# TOX4, TOX high mobility group box family member 4 in Sus scrofa

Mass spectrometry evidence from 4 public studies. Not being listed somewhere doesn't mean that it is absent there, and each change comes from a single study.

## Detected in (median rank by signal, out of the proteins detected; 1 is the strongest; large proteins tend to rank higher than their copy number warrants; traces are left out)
  granulosa cells	#2700 of 4300 (1 study)
  pancreatic ductal organoids	#4400 of 8300 (1 study)
  pancreas	#4100 of 6500 (2 studies, 3900 to 4400)